## LOC100274318 – Mitochondrial dicarboxylate/tricarboxylate transporter DTC in Zea mays [B4FBF6]

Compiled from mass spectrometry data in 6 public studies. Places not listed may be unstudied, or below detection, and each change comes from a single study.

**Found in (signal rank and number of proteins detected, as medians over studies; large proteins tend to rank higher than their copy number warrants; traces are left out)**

- root | no. 210 of 1600 (4 studies, 200 to 290)
- leaf | no. 390 of 1500 (3 studies, 320 to 980)
- root (Zea mays with Herbaspirillum seropedicae) | no. 450 of 1000 (1 study)

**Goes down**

- leaves of popcorn maize seedlings of the osmotic-tolerant inbred line 1824-2 | PEG osmotic stress vs control in tolerant line | 1.6x (n=3)
- leaves of popcorn maize seedlings of the osmotic-sensitive inbred line 1877-3 | PEG osmotic stress vs control in sensitive line | 2.5x (n=3)